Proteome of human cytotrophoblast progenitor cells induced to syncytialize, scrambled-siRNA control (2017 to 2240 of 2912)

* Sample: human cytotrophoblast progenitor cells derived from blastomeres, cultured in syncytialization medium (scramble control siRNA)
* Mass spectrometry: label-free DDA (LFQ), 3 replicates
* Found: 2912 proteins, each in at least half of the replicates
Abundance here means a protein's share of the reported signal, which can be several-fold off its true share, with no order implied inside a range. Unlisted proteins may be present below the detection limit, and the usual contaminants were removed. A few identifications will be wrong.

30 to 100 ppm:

| Gene name | Name |
| --- | --- |
| AAK1 | AP2-associated protein kinase 1 |
| ABCF2 | ATP-binding cassette sub-family F member 2 |
| ACACA | Acetyl-CoA carboxylase 1 |
| ACOT8 | Acyl-coenzyme A thioesterase 8 |
| ADA | Adenosine deaminase |
| ADPRS | ADP-ribosylhydrolase ARH3 |
| AIP | AH receptor-interacting protein |
| AKAP13 | A-kinase anchor protein 13 |
| ALDH16A1 | Aldehyde dehydrogenase family 16 member A1 |
| ALDH3A2 | Aldehyde dehydrogenase family 3 member A2 |
| ALDH4A1 | Delta-1-pyrroline-5-carboxylate dehydrogenase, mitochondrial |
| ANK3 | Ankyrin-3 |
| APAF1 | Apoptotic protease-activating factor 1 |
| APOOL | MICOS complex subunit MIC27 |
| ARFGEF1 | Brefeldin A-inhibited guanine nucleotide-exchange protein 1 |
| ARFIP1 | Arfaptin-1 |
| ARHGEF1 | Rho guanine nucleotide exchange factor 1 |
| ARIH1 | E3 ubiquitin-protein ligase ARIH1 |
| ASCC3 | Activating signal cointegrator 1 complex subunit 3 |
| ASMTL | Probable bifunctional dTTP/UTP pyrophosphatase/methyltransferase protein |
| ATE1 | Arginyl-tRNA--protein transferase 1 |
| ATG7 | Ubiquitin-like modifier-activating enzyme ATG7 |
| ATP1B1 | Sodium/potassium-transporting ATPase subunit beta-1 |
| ATP2C1 | Calcium-transporting ATPase type 2C member 1 |
| ATP6V0A1 | V-type proton ATPase 116 kDa subunit a 1 |
| BCAT2 | Branched-chain-amino-acid aminotransferase, mitochondrial |
| BDH2 | Dehydrogenase/reductase SDR family member 6 |
| BOLA2 | BolA-like protein 2 |
| CAB39 | Calcium-binding protein 39 |
| CAPG | Macrophage-capping protein |
| CCAR1 | Cell division cycle and apoptosis regulator protein 1 |
| CDS2 | Phosphatidate cytidylyltransferase 2 |
| CERCAM | Inactive glycosyltransferase 25 family member 3 |
| CISD1 | CDGSH iron-sulfur domain-containing protein 1 |
| CKAP5 | Cytoskeleton-associated protein 5 |
| CLPTM1 | Putative lipid scramblase CLPTM1 |
| CNPY4 | Protein canopy homolog 4 |
| COASY | Bifunctional coenzyme A synthase |
| COG6 | Conserved oligomeric Golgi complex subunit 6 |
| COL16A1 | Collagen alpha-1(XVI) chain |
| CSK | Tyrosine-protein kinase CSK |
| CTBP2 | C-terminal-binding protein 2 |
| CUL1 | Cullin-1 |
| CUL3 | Cullin-3 |
| CUL4B | Cullin-4B |
| CYGB | Cytoglobin |
| DAB2 | Disabled homolog 2 |
| DAP3 | Small ribosomal subunit protein mS29 |
| DBT | Lipoamide acyltransferase component of branched-chain alpha-keto acid dehydrogenase complex, mitochondrial |
| DCUN1D1 | DCN1-like protein 1 |
| DCXR | L-xylulose reductase |
| DDR2 | Discoidin domain-containing receptor 2 |
| DLG1 | Disks large homolog 1 |
| DOCK7 | Dedicator of cytokinesis protein 7 |
| DPY19L1 | Protein C-mannosyl-transferase DPY19L1 |
| DUT | Deoxyuridine 5'-triphosphate nucleotidohydrolase, mitochondrial |
| ECHDC1 | Ethylmalonyl-CoA decarboxylase |
| EHD3 | EH domain-containing protein 3 |
| EI24 | Etoposide-induced protein 2.4 homolog |
| EIF2B3 | Translation initiation factor eIF2B subunit gamma |
| EIF2B5 | Translation initiation factor eIF2B subunit epsilon |
| EMP3 | Epithelial membrane protein 3 |
| ENOPH1 | Enolase-phosphatase E1 |
| EPS15L1 | Epidermal growth factor receptor substrate 15-like 1 |
| ERLEC1 | Endoplasmic reticulum lectin 1 |
| EXOC3 | Exocyst complex component 3 |
| F3 | Tissue factor |
| FAHD2A/FAHD2B | Oxaloacetate tautomerase FAHD2A, mitochondrial |
| FAM50A | Protein FAM50A |
| FEN1 | Flap endonuclease 1 |
| FILIP1L | Filamin A-interacting protein 1-like |
| FSTL1 | Follistatin-related protein 1 |
| GAPVD1 | GTPase-activating protein and VPS9 domain-containing protein 1 |
| GMPR2 | GMP reductase 2 |
| GNAQ | Guanine nucleotide-binding protein G(q) subunit alpha |
| GOLGA2 | Golgin subfamily A member 2 |
| GPR180 | Integral membrane protein GPR180 |
| GRWD1 | Glutamate-rich WD repeat-containing protein 1 |
| GUCY1B1 | Guanylate cyclase soluble subunit beta-1 |
| HAGH | Hydroxyacylglutathione hydrolase, mitochondrial |
| HCCS | Holocytochrome c-type synthase |
| HERC4 | Probable E3 ubiquitin-protein ligase HERC4 |
| HNRNPLL | Heterogeneous nuclear ribonucleoprotein L-like |
| ICAM1 | Intercellular adhesion molecule 1 |
| IDUA | Alpha-L-iduronidase |
| IFI35 | Interferon-induced 35 kDa protein |
| IFIT5 | Interferon-induced protein with tetratricopeptide repeats 5 |
| IFT27 | Intraflagellar transport protein 27 homolog |
| INF2 | Inverted formin-2 |
| IRF3 | Interferon regulatory factor 3 |
| ITGA3 | Integrin alpha-3 |
| KIFBP | KIF-binding protein |
| KPNA2 | Importin subunit alpha-1 |
| LAMTOR1 | Ragulator complex protein LAMTOR1 |
| LIMCH1 | LIM and calponin homology domains-containing protein 1 |
| LIN7C | Protein lin-7 homolog C |
| LIPA | Lysosomal acid lipase/cholesteryl ester hydrolase |
| LMAN2L | VIP36-like protein |
| LMOD1 | Leiomodin-1 |
| LSM14A | Protein LSM14 homolog A |
| LSM4 | U6 snRNA-associated Sm-like protein LSm4 |
| LUC7L3 | Luc7-like protein 3 |
| LYPLA2 | Acyl-protein thioesterase 2 |
| MAN1B1 | Endoplasmic reticulum mannosyl-oligosaccharide 1,2-alpha-mannosidase |
| MAN2B2 | Epididymis-specific alpha-mannosidase |
| MAP2K1 | Dual specificity mitogen-activated protein kinase kinase 1 |
| MAPK14 | Mitogen-activated protein kinase 14 |
| MIA3 | Transport and Golgi organization protein 1 homolog |
| MMAB | Corrinoid adenosyltransferase MMAB |
| MRI1 | Methylthioribose-1-phosphate isomerase |
| MRPL19 | Large ribosomal subunit protein bL19m |
| MRPL24 | Large ribosomal subunit protein uL24m |
| MRPL39 | Large ribosomal subunit protein mL39 |
| MRPS22 | Small ribosomal subunit protein mS22 |
| MRPS35 | Small ribosomal subunit protein mS35 |
| MT-ND4 | NADH-ubiquinone oxidoreductase chain 4 |
| MTR | Methionine synthase |
| MYO18A | Unconventional myosin-XVIIIa |
| NAA50 | N-alpha-acetyltransferase 50 |
| NCAM2 | Neural cell adhesion molecule 2 |
| NCBP1 | Nuclear cap-binding protein subunit 1 |
| NEK9 | Serine/threonine-protein kinase Nek9 |
| NENF | Neudesin |
| NIT1 | Deaminated glutathione amidase |
| NLN | Neurolysin, mitochondrial |
| NT5DC1 | 5'-nucleotidase domain-containing protein 1 |
| NTMT1 | N-terminal Xaa-Pro-Lys N-methyltransferase 1 |
| NUFIP2 | FMR1-interacting protein NUFIP2 |
| NUP133 | Nuclear pore complex protein Nup133 |
| NUP160 | Nuclear pore complex protein Nup160 |
| NUP37 | Nucleoporin Nup37 |
| NUP54 | Nucleoporin p54 |
| NUP88 | Nuclear pore complex protein Nup88 |
| NUP98 | Nuclear pore complex protein Nup98-Nup96 |
| OGFR | Opioid growth factor receptor |
| PCYT2 | Ethanolamine-phosphate cytidylyltransferase |
| PDCD10 | Programmed cell death protein 10 |
| PDE12 | 2',5'-phosphodiesterase 12 |
| PDP1 | [Pyruvate dehydrogenase [acetyl-transferring]]-phosphatase 1, mitochondrial |
| PELO | Protein pelota homolog |
| PGP | Glycerol-3-phosphate phosphatase |
| PIGK | GPI-anchor transamidase |
| PMPCB | Mitochondrial-processing peptidase subunit beta |
| PPM1G | Protein phosphatase 1G |
| PPP1CC | Serine/threonine-protein phosphatase PP1-gamma catalytic subunit |
| PPP1R8 | Nuclear inhibitor of protein phosphatase 1 |
| PPP2R5D | Serine/threonine-protein phosphatase 2A 56 kDa regulatory subunit delta isoform |
| PPP2R5E | Serine/threonine-protein phosphatase 2A 56 kDa regulatory subunit epsilon isoform |
| PPP4C | Serine/threonine-protein phosphatase 4 catalytic subunit |
| PPP6R3 | Serine/threonine-protein phosphatase 6 regulatory subunit 3 |
| PREB | Guanine nucleotide-exchange factor SEC12 |
| PRKAG1 | 5'-AMP-activated protein kinase subunit gamma-1 |
| PRKAR2B | cAMP-dependent protein kinase type II-beta regulatory subunit |
| PRKCI | Protein kinase C iota type |
| PRPF6 | Pre-mRNA-processing factor 6 |
| PSME3 | Proteasome activator complex subunit 3 |
| PSMG1 | Proteasome assembly chaperone 1 |
| PTPN23 | Tyrosine-protein phosphatase non-receptor type 23 |
| PYCR2 | Pyrroline-5-carboxylate reductase 2 |
| QSOX1 | Sulfhydryl oxidase 1 |
| RAB4A | Ras-related protein Rab-4A |
| RAB5A | Ras-related protein Rab-5A |
| RAB5B | Ras-related protein Rab-5B |
| RABGAP1 | Rab GTPase-activating protein 1 |
| RABL6 | Rab-like protein 6 |
| RALY | RNA-binding protein Raly |
| RAP2C | Ras-related protein Rap-2c |
| RAVER1 | Ribonucleoprotein PTB-binding 1 |
| RETSAT | All-trans-retinol 13,14-reductase |
| RHOT2 | Mitochondrial Rho GTPase 2 |
| RPA2 | Replication protein A 32 kDa subunit |
| RRAGC/RRAGD | Ras-related GTP-binding protein C |
| SCAMP1 | Secretory carrier-associated membrane protein 1 |
| SHC1 | SHC-transforming protein 1 |
| SHFL | Shiftless antiviral inhibitor of ribosomal frameshifting protein |
| SIL1 | Nucleotide exchange factor SIL1 |
| SKIC3 | Superkiller complex protein 3 |
| SLC35B2 | Adenosine 3'-phospho 5'-phosphosulfate transporter 1 |
| SLC39A14 | Metal cation symporter ZIP14 |
| SLC7A1 | High affinity cationic amino acid transporter 1 |
| SLIRP | SRA stem-loop-interacting RNA-binding protein, mitochondrial |
| SLK | STE20-like serine/threonine-protein kinase |
| SMAD3 | Mothers against decapentaplegic homolog 3 |
| SMAD4 | Mothers against decapentaplegic homolog 4 |
| SMARCA5 | SWI/SNF-related matrix-associated actin-dependent regulator of chromatin subfamily A member 5 |
| SMYD5 | Protein-lysine N-trimethyltransferase SMYD5 |
| SNRNP40 | U5 small nuclear ribonucleoprotein 40 kDa protein |
| SNRPG/SNRPGP15 | Small nuclear ribonucleoprotein G |
| SNX9 | Sorting nexin-9 |
| SOAT1 | Sterol O-acyltransferase 1 |
| SORBS3 | Vinexin |
| SPR | Sepiapterin reductase |
| SRP19 | Signal recognition particle 19 kDa protein |
| SRSF11 | Serine/arginine-rich splicing factor 11 |
| STAM | Signal transducing adapter molecule 1 |
| STAT2 | Signal transducer and activator of transcription 2 |
| STRN | Striatin |
| STRN3 | Striatin-3 |
| STXBP3 | Syntaxin-binding protein 3 |
| TAP1 | Antigen peptide transporter 1 |
| TBCD | Tubulin-specific chaperone D |
| TCERG1 | Transcription elongation regulator 1 |
| TFAM | Transcription factor A, mitochondrial |
| THRAP3 | Thyroid hormone receptor-associated protein 3 |
| TMEM14C | Transmembrane protein 14C |
| TMEM51 | Transmembrane protein 51 |
| TOLLIP | Toll-interacting protein |
| TOP2B | DNA topoisomerase 2-beta |
| TRIP4 | Activating signal cointegrator 1 |
| TRNT1 | CCA tRNA nucleotidyltransferase 1, mitochondrial |
| TSNAX | Translin-associated protein X |
| UBTF | Nucleolar transcription factor 1 |
| UCHL5 | Ubiquitin carboxyl-terminal hydrolase isozyme L5 |
| UTRN | Utrophin |
| VKORC1L1 | Vitamin K epoxide reductase complex subunit 1-like protein 1 |
| VPS35L | VPS35 endosomal protein-sorting factor-like |
| VTA1 | Vacuolar protein sorting-associated protein VTA1 homolog |
| WASF2 | Actin-binding protein WASF2 |
| WASHC5 | WASH complex subunit 5 |
| WDR11 | WD repeat-containing protein 11 |
| YES1 | Tyrosine-protein kinase Yes |
| YIPF3 | Protein YIPF3 |
| YTHDF2 | YTH domain-containing family protein 2 |
| ZRANB2 | Zinc finger Ran-binding domain-containing protein 2 |